FLNB, Filamin-B in Oryctolagus cuniculus [G1SE61]

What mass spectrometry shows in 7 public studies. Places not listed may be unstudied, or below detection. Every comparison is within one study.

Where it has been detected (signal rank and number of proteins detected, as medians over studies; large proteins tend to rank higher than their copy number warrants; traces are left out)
- seminal plasma | no. 51 of 390 (1 study)
- heart left ventricle | no. 220 of 4300 (1 study)
- liver | no. 160 of 800 (2 studies, 140 to 170)
- liver (Oryctolagus cuniculus with Rabbit haemorrhagic disease virus) | no. 290 of 1200 (1 study)
- adipose-derived mesenchymal stem cells | no. 1200 of 1800 (1 study)

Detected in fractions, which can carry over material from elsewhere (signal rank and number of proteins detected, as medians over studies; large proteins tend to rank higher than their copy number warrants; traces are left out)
- sperm, membranes | no. 34 of 680 (1 study)
- brain, extracellular vesicles | no. 460 of 1600 (1 study)